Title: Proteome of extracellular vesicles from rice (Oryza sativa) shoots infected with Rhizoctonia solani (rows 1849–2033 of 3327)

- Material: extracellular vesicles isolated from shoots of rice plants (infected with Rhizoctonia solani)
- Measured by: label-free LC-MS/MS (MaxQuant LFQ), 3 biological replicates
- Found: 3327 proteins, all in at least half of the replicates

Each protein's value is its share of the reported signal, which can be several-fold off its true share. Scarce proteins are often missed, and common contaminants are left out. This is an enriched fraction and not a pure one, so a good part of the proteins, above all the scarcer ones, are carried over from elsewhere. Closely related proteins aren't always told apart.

{"rank": 1849, "gene": "DCD1", "protein name": "D-cysteine desulfhydrase 1, mitochondrial", "share (ppm)": 32, "seen in": "3/3"}
{"rank": 1850, "gene": "APY3", "protein name": "Probable apyrase 3", "share (ppm)": 32, "seen in": "3/3"}
{"rank": 1851, "gene": "TPR3", "protein name": "Protein TPR3", "share (ppm)": 32, "seen in": "3/3"}
{"rank": 1852, "gene": "PSB28", "protein name": "Photosystem II reaction center PSB28 protein, chloroplastic", "share (ppm)": 32, "seen in": "2/3"}
{"rank": 1853, "gene": "MST6", "protein name": "Sugar transport protein MST6", "share (ppm)": 32, "seen in": "3/3"}
{"rank": 1854, "gene": "LOC_Os11g39220", "protein name": "Acyl-coenzyme A oxidase", "share (ppm)": 32, "seen in": "3/3"}
{"rank": 1855, "gene": "Os01g0511100", "protein name": "Os01g0511100 protein", "share (ppm)": 32, "seen in": "3/3"}
{"rank": 1856, "gene": "LOC_Os10g10630", "protein name": "Os10g0185500 protein", "share (ppm)": 32, "seen in": "3/3"}
{"rank": 1857, "gene": "Os02g0109100", "protein name": "Diphosphomevalonate decarboxylase", "share (ppm)": 32, "seen in": "3/3"}
{"rank": 1858, "gene": "Os04g0529500", "protein name": "protein-serine/threonine phosphatase", "share (ppm)": 32, "seen in": "3/3"}
{"rank": 1859, "gene": "Os02g0205200", "protein name": "Os02g0205200 protein", "share (ppm)": 32, "seen in": "3/3"}
{"rank": 1860, "gene": "Os03g0184550", "protein name": "Os03g0184550 protein", "share (ppm)": 32, "seen in": "3/3"}
{"rank": 1861, "gene": "Os06g0656300", "protein name": "CASP-like protein 2C1", "share (ppm)": 32, "seen in": "3/3"}
{"rank": 1862, "gene": "Os06g0210200", "protein name": "N-acyl-aliphatic-L-amino acid amidohydrolase", "share (ppm)": 32, "seen in": "3/3"}
{"rank": 1863, "gene": "Os02g0816300", "protein name": "Os02g0816300 protein", "share (ppm)": 32, "seen in": "3/3"}
{"rank": 1864, "gene": "Os04g0396800", "protein name": "Carboxypeptidase", "share (ppm)": 31, "seen in": "2/3"}
{"rank": 1865, "gene": "LOC_Os11g33394", "protein name": "Expressed protein", "share (ppm)": 31, "seen in": "3/3"}
{"rank": 1866, "gene": "Os01g0849000", "protein name": "Os01g0849000 protein", "share (ppm)": 31, "seen in": "3/3"}
{"rank": 1867, "gene": "BIP131", "protein name": "Proton pump-interactor BIP131", "share (ppm)": 31, "seen in": "3/3"}
{"rank": 1868, "gene": "Os05g0273800", "protein name": "soluble epoxide hydrolase", "share (ppm)": 31, "seen in": "3/3"}
{"rank": 1869, "gene": "eIF4E", "protein name": "Eukaryotic translation initiation factor 4E-1", "share (ppm)": 31, "seen in": "3/3"}
{"rank": 1870, "gene": "Os04g0640700", "protein name": "Os04g0640700 protein", "share (ppm)": 31, "seen in": "3/3"}
{"rank": 1871, "gene": "Os02g0223700", "protein name": "Os02g0223700 protein", "share (ppm)": 31, "seen in": "3/3"}
{"rank": 1872, "gene": "LOC_Os12g35570", "protein name": "Tryptophan--tRNA ligase, cytoplasmic", "share (ppm)": 31, "seen in": "3/3"}
{"rank": 1873, "gene": "Os08g0465800", "protein name": "Glutamate decarboxylase", "share (ppm)": 31, "seen in": "3/3"}
{"rank": 1874, "gene": "nad3", "protein name": "NADH-ubiquinone oxidoreductase chain 3", "share (ppm)": 31, "seen in": "3/3"}
{"rank": 1875, "gene": "G6PGH2", "protein name": "6-phosphogluconate dehydrogenase, decarboxylating 2, chloroplastic", "share (ppm)": 31, "seen in": "3/3"}
{"rank": 1876, "gene": "Os09g0347700", "protein name": "Os09g0347700 protein", "share (ppm)": 31, "seen in": "3/3"}
{"rank": 1877, "gene": "Os07g0585000", "protein name": "Os07g0585000 protein", "share (ppm)": 31, "seen in": "3/3"}
{"rank": 1878, "gene": "Os01g0618500/Os01g0618400/Os06g0526600", "protein name": "DEAD-box ATP-dependent RNA helicase 26", "share (ppm)": 31, "seen in": "3/3"}
{"rank": 1879, "gene": "PAB1", "protein name": "Proteasome subunit alpha type-2", "share (ppm)": 31, "seen in": "2/3"}
{"rank": 1880, "gene": "XIAO", "protein name": "Probable inactive leucine-rich repeat receptor kinase XIAO", "share (ppm)": 31, "seen in": "3/3"}
{"rank": 1881, "gene": "Os07g0529700", "protein name": "Os07g0529700 protein", "share (ppm)": 31, "seen in": "3/3"}
{"rank": 1882, "gene": "Os06g0115500", "protein name": "60S ribosomal protein L13", "share (ppm)": 31, "seen in": "3/3"}
{"rank": 1883, "gene": "Os01g0934100", "protein name": "Os01g0934100 protein", "share (ppm)": 31, "seen in": "3/3"}
{"rank": 1884, "gene": "Os03g0158200", "protein name": "DEAD-box ATP-dependent RNA helicase 38", "share (ppm)": 31, "seen in": "3/3"}
{"rank": 1885, "gene": "LOC_Os03g58970", "protein name": "Expressed protein", "share (ppm)": 31, "seen in": "3/3"}
{"rank": 1886, "gene": "Sci2", "protein name": "Os01g0615100 protein", "share (ppm)": 31, "seen in": "3/3"}
{"rank": 1887, "gene": "Os04g0606400", "protein name": "alpha-1,2-Mannosidase", "share (ppm)": 31, "seen in": "3/3"}
{"rank": 1888, "gene": "VTE4", "protein name": "Probable tocopherol O-methyltransferase, chloroplastic", "share (ppm)": 31, "seen in": "3/3"}
{"rank": 1889, "gene": "Os02g0602500", "protein name": "Os02g0602500 protein", "share (ppm)": 31, "seen in": "3/3"}
{"rank": 1890, "gene": "Os02g0720600", "protein name": "Os02g0720600 protein", "share (ppm)": 31, "seen in": "3/3"}
{"rank": 1891, "gene": "LOC_Os03g06330", "protein name": "non-specific serine/threonine protein kinase", "share (ppm)": 31, "seen in": "3/3"}
{"rank": 1892, "gene": "FTIP7", "protein name": "FT-interacting protein 7", "share (ppm)": 31, "seen in": "3/3"}
{"rank": 1893, "gene": "Os09g0462100", "protein name": "Os09g0462100 protein", "share (ppm)": 31, "seen in": "3/3"}
{"rank": 1894, "gene": "LOC_Os10g31780", "protein name": "NAD dependent epimerase/dehydratase family protein, expressed", "share (ppm)": 31, "seen in": "3/3"}
{"rank": 1895, "gene": "Os01g0276500", "protein name": "Os01g0276500 protein", "share (ppm)": 30, "seen in": "2/3"}
{"rank": 1896, "gene": "Os05g0436900", "protein name": "S-acyltransferase", "share (ppm)": 30, "seen in": "3/3"}
{"rank": 1897, "gene": "PRP19", "protein name": "Pre-mRNA-processing factor 19", "share (ppm)": 30, "seen in": "3/3"}
{"rank": 1898, "gene": "Os01g0586600", "protein name": "Os01g0586600 protein", "share (ppm)": 30, "seen in": "3/3"}
{"rank": 1899, "gene": "Os05g0501700", "protein name": "Os05g0501700 protein", "share (ppm)": 30, "seen in": "3/3"}
{"rank": 1900, "gene": "LOC_Os12g41220", "protein name": "Os12g0605400 protein", "share (ppm)": 30, "seen in": "3/3"}
{"rank": 1901, "gene": "HXK7", "protein name": "Hexokinase-7", "share (ppm)": 30, "seen in": "3/3"}
{"rank": 1902, "gene": "Os07g0489800", "protein name": "Os07g0489800 protein", "share (ppm)": 30, "seen in": "3/3"}
{"rank": 1903, "gene": "LOC_Os12g37260", "protein name": "Lipoxygenase", "share (ppm)": 30, "seen in": "3/3"}
{"rank": 1904, "gene": "Os08g0155400", "protein name": "Os08g0155400 protein", "share (ppm)": 30, "seen in": "3/3"}
{"rank": 1905, "gene": "Os02g0101700", "protein name": "HECT-type E3 ubiquitin transferase", "share (ppm)": 30, "seen in": "3/3"}
{"rank": 1906, "gene": "Os01g0948500", "protein name": "Os01g0948500 protein", "share (ppm)": 30, "seen in": "3/3"}
{"rank": 1907, "gene": "Os06g0320100", "protein name": "Os06g0320100 protein", "share (ppm)": 30, "seen in": "3/3"}
{"rank": 1908, "gene": "LOC_Os11g38520", "protein name": "Leucine Rich Repeat family protein, expressed", "share (ppm)": 30, "seen in": "3/3"}
{"rank": 1909, "gene": "Os03g0733400", "protein name": "Zinc finger BED domain-containing protein RICESLEEPER 2", "share (ppm)": 30, "seen in": "3/3"}
{"rank": 1910, "gene": "Os01g0217800", "protein name": "Os01g0217800 protein", "share (ppm)": 30, "seen in": "3/3"}
{"rank": 1911, "gene": "BIP103", "protein name": "Proton pump-interactor BIP103", "share (ppm)": 30, "seen in": "2/3"}
{"rank": 1912, "gene": "Os01g0168100", "protein name": "Os01g0168100 protein", "share (ppm)": 30, "seen in": "3/3"}
{"rank": 1913, "gene": "ABCG42", "protein name": "ABC transporter G family member 42", "share (ppm)": 30, "seen in": "3/3"}
{"rank": 1914, "gene": "Os10g0412000", "protein name": "Phospholipid-transporting ATPase", "share (ppm)": 30, "seen in": "3/3"}
{"rank": 1915, "gene": "Os06g0211300", "protein name": "Os06g0211300 protein", "share (ppm)": 30, "seen in": "3/3"}
{"rank": 1916, "gene": "Os07g0211800", "protein name": "Os07g0211800 protein", "share (ppm)": 30, "seen in": "3/3"}
{"rank": 1917, "gene": "Os01g0931100", "protein name": "Os01g0931100 protein", "share (ppm)": 30, "seen in": "3/3"}
{"rank": 1918, "gene": "LOC_Os03g61810", "protein name": "Guanine deaminase, putative, expressed", "share (ppm)": 30, "seen in": "3/3"}
{"rank": 1919, "gene": "LOC_Os03g19400", "protein name": "Expressed protein", "share (ppm)": 30, "seen in": "3/3"}
{"rank": 1920, "gene": "LOC_Os10g39260", "protein name": "Eukaryotic aspartyl protease family protein, expressed", "share (ppm)": 30, "seen in": "3/3"}
{"rank": 1921, "gene": "Os09g0469950", "protein name": "Os09g0469950 protein", "share (ppm)": 30, "seen in": "3/3"}
{"rank": 1922, "gene": "Os01g0805300", "protein name": "Os01g0805300 protein", "share (ppm)": 30, "seen in": "3/3"}
{"rank": 1923, "gene": "ndhJ", "protein name": "NAD(P)H-quinone oxidoreductase subunit J, chloroplastic", "share (ppm)": 29, "seen in": "3/3"}
{"rank": 1924, "gene": "Os03g0344100", "protein name": "Os03g0344100 protein", "share (ppm)": 29, "seen in": "3/3"}
{"rank": 1925, "gene": "Os09g0565500", "protein name": "Os09g0565500 protein", "share (ppm)": 29, "seen in": "3/3"}
{"rank": 1926, "gene": "rps7-A", "protein name": "Small ribosomal subunit protein uS7cz/uS7cy", "share (ppm)": 29, "seen in": "3/3"}
{"rank": 1927, "gene": "OsPBG1", "protein name": "Proteasome subunit beta", "share (ppm)": 29, "seen in": "3/3"}
{"rank": 1928, "gene": "Os03g0859100", "protein name": "Os03g0859100 protein", "share (ppm)": 29, "seen in": "3/3"}
{"rank": 1929, "gene": "Os04g0635800", "protein name": "Os04g0635800 protein", "share (ppm)": 29, "seen in": "2/3"}
{"rank": 1930, "gene": "Os08g0490600", "protein name": "Os08g0490600 protein", "share (ppm)": 29, "seen in": "3/3"}
{"rank": 1931, "gene": "LOC_Os03g15050", "protein name": "phosphoenolpyruvate carboxykinase (ATP)", "share (ppm)": 29, "seen in": "3/3"}
{"rank": 1932, "gene": "Os01g0708100", "protein name": "Glycylpeptide N-tetradecanoyltransferase", "share (ppm)": 29, "seen in": "3/3"}
{"rank": 1933, "gene": "Os10g0205200", "protein name": "Ubiquitin-fold modifier-conjugating enzyme 1", "share (ppm)": 29, "seen in": "3/3"}
{"rank": 1934, "gene": "SPL15", "protein name": "Squamosa promoter-binding-like protein 15", "share (ppm)": 29, "seen in": "3/3"}
{"rank": 1935, "gene": "LOC_Os11g09329", "protein name": "Os11g0199700 protein", "share (ppm)": 29, "seen in": "3/3"}
{"rank": 1936, "gene": "Os01g0358300", "protein name": "Os01g0358300 protein", "share (ppm)": 29, "seen in": "3/3"}
{"rank": 1937, "gene": "Os05g0507300", "protein name": "Os05g0507300 protein", "share (ppm)": 29, "seen in": "3/3"}
{"rank": 1938, "gene": "LOC_Os10g33230", "protein name": "Os10g0470900 protein", "share (ppm)": 29, "seen in": "3/3"}
{"rank": 1939, "gene": "LOC_Os11g44810", "protein name": "Auxin-repressed protein-like protein ARP1, putative, expressed", "share (ppm)": 29, "seen in": "3/3"}
{"rank": 1940, "gene": "Os09g0470900", "protein name": "Os09g0470900 protein", "share (ppm)": 29, "seen in": "3/3"}
{"rank": 1941, "gene": "Os09g0397300", "protein name": "alpha,alpha-trehalose-phosphate synthase (UDP-forming)", "share (ppm)": 29, "seen in": "3/3"}
{"rank": 1942, "gene": "Os06g0210500", "protein name": "Os06g0210500 protein", "share (ppm)": 29, "seen in": "3/3"}
{"rank": 1943, "gene": "Os06g0273800", "protein name": "Signal peptidase complex catalytic subunit SEC11", "share (ppm)": 29, "seen in": "3/3"}
{"rank": 1944, "gene": "Os01g0610500", "protein name": "Protein YIP", "share (ppm)": 29, "seen in": "3/3"}
{"rank": 1945, "gene": "Os01g0641000", "protein name": "non-specific serine/threonine protein kinase", "share (ppm)": 29, "seen in": "3/3"}
{"rank": 1946, "gene": "PURA1", "protein name": "Adenylosuccinate synthetase 1, chloroplastic", "share (ppm)": 29, "seen in": "3/3"}
{"rank": 1947, "gene": "CUTA1", "protein name": "Protein CutA 1, chloroplastic", "share (ppm)": 29, "seen in": "3/3"}
{"rank": 1948, "gene": "Os01g0964133", "protein name": "Os01g0964133 protein", "share (ppm)": 29, "seen in": "3/3"}
{"rank": 1949, "gene": "Os01g0656600", "protein name": "Os01g0656600 protein", "share (ppm)": 29, "seen in": "3/3"}
{"rank": 1950, "gene": "Os02g0100700", "protein name": "Os02g0100700 protein", "share (ppm)": 29, "seen in": "3/3"}
{"rank": 1951, "gene": "Os08g0564100", "protein name": "Os08g0564100 protein", "share (ppm)": 29, "seen in": "3/3"}
{"rank": 1952, "gene": "LOC_Os03g62790", "protein name": "Os03g0845000 protein", "share (ppm)": 29, "seen in": "3/3"}
{"rank": 1953, "gene": "LYSA", "protein name": "Probable diaminopimelate decarboxylase, chloroplastic", "share (ppm)": 29, "seen in": "3/3"}
{"rank": 1954, "gene": "Os05g0465100", "protein name": "Os05g0465100 protein", "share (ppm)": 29, "seen in": "3/3"}
{"rank": 1955, "gene": "Os02g0790500", "protein name": "Os02g0790500 protein", "share (ppm)": 29, "seen in": "3/3"}
{"rank": 1956, "gene": "MCM7", "protein name": "DNA replication licensing factor MCM7", "share (ppm)": 29, "seen in": "3/3"}
{"rank": 1957, "gene": "PLP2", "protein name": "Patatin-like protein 2", "share (ppm)": 29, "seen in": "3/3"}
{"rank": 1958, "gene": "Os02g0173800", "protein name": "ALA-interacting subunit", "share (ppm)": 29, "seen in": "3/3"}
{"rank": 1959, "gene": "Os02g0229400", "protein name": "Os02g0229400 protein", "share (ppm)": 29, "seen in": "3/3"}
{"rank": 1960, "gene": "Os07g0577300", "protein name": "glucan endo-1,3-beta-D-glucosidase", "share (ppm)": 29, "seen in": "3/3"}
{"rank": 1961, "gene": "Os08g0323000", "protein name": "Signal recognition particle subunit SRP68", "share (ppm)": 29, "seen in": "2/3"}
{"rank": 1962, "gene": "Os01g0847200/Os03g0268400/Os08g0237200", "protein name": "Probable mannose-1-phosphate guanylyltransferase 2", "share (ppm)": 29, "seen in": "3/3"}
{"rank": 1963, "gene": "Os05g0592000", "protein name": "Os05g0592000 protein", "share (ppm)": 29, "seen in": "3/3"}
{"rank": 1964, "gene": "Os05g0455700", "protein name": "uracil phosphoribosyltransferase", "share (ppm)": 28, "seen in": "3/3"}
{"rank": 1965, "gene": "LOC_Os11g47820", "protein name": "Glucan endo-1,3-beta-glucosidase, putative, expressed", "share (ppm)": 28, "seen in": "3/3"}
{"rank": 1966, "gene": "FTSH5/FTSH4", "protein name": "ATP-dependent zinc metalloprotease FTSH 5, mitochondrial", "share (ppm)": 28, "seen in": "2/3"}
{"rank": 1967, "gene": "AOC", "protein name": "Allene oxide cyclase, chloroplastic", "share (ppm)": 28, "seen in": "3/3"}
{"rank": 1968, "gene": "Os01g0235300", "protein name": "Os01g0235300 protein", "share (ppm)": 28, "seen in": "3/3"}
{"rank": 1969, "gene": "rps2", "protein name": "Small ribosomal subunit protein uS2c", "share (ppm)": 28, "seen in": "3/3"}
{"rank": 1970, "gene": "Os02g0805600", "protein name": "Os02g0805600 protein", "share (ppm)": 28, "seen in": "3/3"}
{"rank": 1971, "gene": "Os10g0488800", "protein name": "Os10g0488800 protein", "share (ppm)": 28, "seen in": "3/3"}
{"rank": 1972, "gene": "NSHB2/NSHB1/NSHB4/…", "protein name": "Anaerobic nitrite reductase NSHB2", "share (ppm)": 28, "seen in": "3/3"}
{"rank": 1973, "gene": "ERDJ2", "protein name": "DnaJ protein ERDJ2", "share (ppm)": 28, "seen in": "3/3"}
{"rank": 1974, "gene": "SPDSYN1", "protein name": "Spermidine synthase 1", "share (ppm)": 28, "seen in": "3/3"}
{"rank": 1975, "gene": "LOC_Os11g32240", "protein name": "Obtusifoliol 14-alpha demethylase", "share (ppm)": 28, "seen in": "3/3"}
{"rank": 1976, "gene": "LOC_Os03g14900", "protein name": "NB-ARC domain containing protein, expressed", "share (ppm)": 28, "seen in": "3/3"}
{"rank": 1977, "gene": "Os06g0494100", "protein name": "Receptor-like serine/threonine-protein kinase", "share (ppm)": 28, "seen in": "3/3"}
{"rank": 1978, "gene": "ACA10", "protein name": "Calcium-transporting ATPase 10, plasma membrane-type", "share (ppm)": 28, "seen in": "3/3"}
{"rank": 1979, "gene": "Os01g0254900", "protein name": "Os01g0254900 protein", "share (ppm)": 28, "seen in": "3/3"}
{"rank": 1980, "gene": "Os09g0115600", "protein name": "Os09g0115600 protein", "share (ppm)": 28, "seen in": "3/3"}
{"rank": 1981, "gene": "LOC_Os10g42100", "protein name": "Pyruvate kinase", "share (ppm)": 28, "seen in": "3/3"}
{"rank": 1982, "gene": "Os06g0602500", "protein name": "Receptor-like serine/threonine-protein kinase", "share (ppm)": 28, "seen in": "3/3"}
{"rank": 1983, "gene": "Os03g0738900", "protein name": "Os03g0738900 protein", "share (ppm)": 28, "seen in": "3/3"}
{"rank": 1984, "gene": "LOC_Os10g26540", "protein name": "Expressed protein", "share (ppm)": 28, "seen in": "3/3"}
{"rank": 1985, "gene": "Os07g0462200", "protein name": "Os07g0462200 protein", "share (ppm)": 28, "seen in": "3/3"}
{"rank": 1986, "gene": "Os02g0246300", "protein name": "Os02g0246300 protein", "share (ppm)": 28, "seen in": "2/3"}
{"rank": 1987, "gene": "CIN2", "protein name": "Beta-fructofuranosidase, insoluble isoenzyme 2", "share (ppm)": 28, "seen in": "3/3"}
{"rank": 1988, "gene": "Os04g0127300", "protein name": "Os04g0127300 protein", "share (ppm)": 28, "seen in": "3/3"}
{"rank": 1989, "gene": "P0686E09.32-2", "protein name": "Os01g0617900 protein", "share (ppm)": 28, "seen in": "3/3"}
{"rank": 1990, "gene": "Os04g0492400", "protein name": "Os04g0492400 protein", "share (ppm)": 28, "seen in": "3/3"}
{"rank": 1991, "gene": "PIP1-3", "protein name": "Aquaporin PIP 1-3", "share (ppm)": 28, "seen in": "3/3"}
{"rank": 1992, "gene": "LOC_Os03g56190", "protein name": "Cytochrome c oxidase", "share (ppm)": 28, "seen in": "3/3"}
{"rank": 1993, "gene": "Os06g0119100", "protein name": "Os06g0119100 protein", "share (ppm)": 28, "seen in": "3/3"}
{"rank": 1994, "gene": "Os01g0695700", "protein name": "Os01g0695700 protein", "share (ppm)": 28, "seen in": "3/3"}
{"rank": 1995, "gene": "LOC_Os03g53220", "protein name": "U5 small nuclear ribonucleoprotein 200 kDa helicase", "share (ppm)": 28, "seen in": "3/3"}
{"rank": 1996, "gene": "FLO7", "protein name": "2-oxoadipate dioxygenase/decarboxylase, chloroplastic/amyloplastic", "share (ppm)": 28, "seen in": "3/3"}
{"rank": 1997, "gene": "Os06g0638900", "protein name": "Os06g0638900 protein", "share (ppm)": 28, "seen in": "3/3"}
{"rank": 1998, "gene": "LOC_Os03g02610", "protein name": "Glycosyl hydrolases family 16 protein, expressed", "share (ppm)": 28, "seen in": "3/3"}
{"rank": 1999, "gene": "Os02g0102900", "protein name": "60 kDa chaperonin beta subunit", "share (ppm)": 28, "seen in": "3/3"}
{"rank": 2000, "gene": "Os01g0667600", "protein name": "Os01g0667600 protein", "share (ppm)": 28, "seen in": "3/3"}
{"rank": 2001, "gene": "Os11g0162200", "protein name": "Cytochrome b-c1 complex subunit 6", "share (ppm)": 28, "seen in": "3/3"}
{"rank": 2002, "gene": "rps3", "protein name": "Small ribosomal subunit protein uS3c", "share (ppm)": 28, "seen in": "3/3"}
{"rank": 2003, "gene": "Os08g0359000", "protein name": "Os08g0359000 protein", "share (ppm)": 28, "seen in": "3/3"}
{"rank": 2004, "gene": "Os09g0326900", "protein name": "Os09g0326900 protein", "share (ppm)": 27, "seen in": "3/3"}
{"rank": 2005, "gene": "OSJNBa0049B20.25", "protein name": "Germin-like protein", "share (ppm)": 27, "seen in": "3/3"}
{"rank": 2006, "gene": "Os01g0819900", "protein name": "Os01g0819900 protein", "share (ppm)": 27, "seen in": "3/3"}
{"rank": 2007, "gene": "Os01g0962400", "protein name": "Ubiquitin-fold modifier 1", "share (ppm)": 27, "seen in": "2/3"}
{"rank": 2008, "gene": "Os05g0594800", "protein name": "Os05g0594800 protein", "share (ppm)": 27, "seen in": "2/3"}
{"rank": 2009, "gene": "Os03g0397600", "protein name": "glucan endo-1,3-beta-D-glucosidase", "share (ppm)": 27, "seen in": "3/3"}
{"rank": 2010, "gene": "LOC_Os03g02270", "protein name": "Expressed protein", "share (ppm)": 27, "seen in": "3/3"}
{"rank": 2011, "gene": "Os04g0619400", "protein name": "Os04g0619400 protein", "share (ppm)": 27, "seen in": "3/3"}
{"rank": 2012, "gene": "LS", "protein name": "6,7-dimethyl-8-ribityllumazine synthase", "share (ppm)": 27, "seen in": "3/3"}
{"rank": 2013, "gene": "LOC_Os03g03180", "protein name": "Os03g0123600 protein", "share (ppm)": 27, "seen in": "3/3"}
{"rank": 2014, "gene": "Os11g0484000", "protein name": "Probable bifunctional methylthioribulose-1-phosphate dehydratase/enolase-phosphatase E1", "share (ppm)": 27, "seen in": "3/3"}
{"rank": 2015, "gene": "Os08g0431300", "protein name": "Dihydrolipoamide acetyltransferase component of pyruvate dehydrogenase complex", "share (ppm)": 27, "seen in": "3/3"}
{"rank": 2016, "gene": "Os04g0206700", "protein name": "Glycosyltransferase", "share (ppm)": 27, "seen in": "3/3"}
{"rank": 2017, "gene": "P0402A09.1", "protein name": "Os01g0100500 protein", "share (ppm)": 27, "seen in": "3/3"}
{"rank": 2018, "gene": "Os04g0656800", "protein name": "Peroxidase", "share (ppm)": 27, "seen in": "3/3"}
{"rank": 2019, "gene": "Os01g0835500", "protein name": "Os01g0835500 protein", "share (ppm)": 27, "seen in": "3/3"}
{"rank": 2020, "gene": "Os09g0573200", "protein name": "Os09g0573200 protein", "share (ppm)": 27, "seen in": "3/3"}
{"rank": 2021, "gene": "pinA", "protein name": "Bowman-Birk type proteinase inhibitor A", "share (ppm)": 27, "seen in": "3/3"}
{"rank": 2022, "gene": "Os03g0179900", "protein name": "Probable lipoxygenase 6", "share (ppm)": 27, "seen in": "3/3"}
{"rank": 2023, "gene": "LOC_Os03g08360", "protein name": "3-ketoacyl-CoA synthase", "share (ppm)": 27, "seen in": "3/3"}
{"rank": 2024, "gene": "GRXS11", "protein name": "Monothiol glutaredoxin-S11", "share (ppm)": 27, "seen in": "3/3"}
{"rank": 2025, "gene": "Os07g0165000", "protein name": "proline--tRNA ligase", "share (ppm)": 27, "seen in": "3/3"}
{"rank": 2026, "gene": "Os04g0533000/Os02g0641800", "protein name": "DEAD-box ATP-dependent RNA helicase 6", "share (ppm)": 27, "seen in": "3/3"}
{"rank": 2027, "gene": "CPK3", "protein name": "Calcium-dependent protein kinase 3", "share (ppm)": 27, "seen in": "3/3"}
{"rank": 2028, "gene": "kr1", "protein name": "Kelch repeat containing protein", "share (ppm)": 27, "seen in": "3/3"}
{"rank": 2029, "gene": "Os01g0210500", "protein name": "Os01g0210500 protein", "share (ppm)": 27, "seen in": "3/3"}
{"rank": 2030, "gene": "Os03g0252800", "protein name": "Long chain base biosynthesis protein 1a", "share (ppm)": 27, "seen in": "3/3"}
{"rank": 2031, "gene": "Os02g0805200", "protein name": "Proliferating cell nuclear antigen", "share (ppm)": 27, "seen in": "2/3"}
{"rank": 2032, "gene": "Os10g0325400", "protein name": "Os10g0325400 protein", "share (ppm)": 27, "seen in": "3/3"}
{"rank": 2033, "gene": "Os02g0815400", "protein name": "Os02g0815400 protein", "share (ppm)": 27, "seen in": "2/3"}